Dynactin subunit 1 (DCTN1), Macaca mulatta

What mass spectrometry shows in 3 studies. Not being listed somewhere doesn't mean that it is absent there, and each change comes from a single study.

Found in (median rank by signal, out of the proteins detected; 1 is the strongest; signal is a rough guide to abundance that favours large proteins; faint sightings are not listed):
• superior temporal gyrus | rank 730 of 6000 (1 study)
• hypothalamus | rank 760 of 6100 (1 study)
• hippocampus | rank 760 of 5800 (1 study)
• supramarginal gyrus | rank 860 of 6200 (1 study)
• frontal pole | rank 860 of 6000 (1 study)
• aortic arch | rank 830 of 4800 (1 study)
• spleen | rank 1200 of 6400 (1 study)
• dorsolateral prefrontal cortex | rank 530 of 1100 (1 study)
• pituitary gland | rank 1400 of 7200 (1 study)
• adrenal gland | rank 1400 of 7100 (1 study)
• lung | rank 1300 of 6200 (1 study)
• femoral artery | rank 1000 of 3500 (1 study)
• uterus | rank 1300 of 4800 (1 study)
• stomach | rank 1500 of 6600 (1 study)
• carotid artery | rank 1300 of 4500 (1 study)
• ileocecum | rank 1400 of 5300 (1 study)
• cecum | rank 1600 of 6500 (1 study)
• skin of back | rank 1500 of 5300 (1 study)
• primary visual cortex | rank 770 of 1200 (1 study)
• entorhinal cortex | rank 870 of 1300 (1 study)
• skeletal muscle | rank 1100 of 2000 (1 study)
• thymus | rank 2100 of 6800 (1 study)
• pancreas | rank 1800 of 5300 (1 study)
• duodenum | rank 2100 of 5900 (1 study)
• kidney | rank 2100 of 5900 (1 study)
• femoral vein | rank 1600 of 3300 (1 study)
• fallopian tube | rank 2200 of 6400 (1 study)
• ovary | rank 1800 of 4400 (1 study)
• facial skin | rank 1600 of 3400 (1 study)
• seminal plasma | rank 1100 of 1600 (1 study)
• heart | rank 1600 of 3300 (1 study)
• thyroid gland | rank 2200 of 5000 (1 study)
• liver | rank 2600 of 4900 (1 study)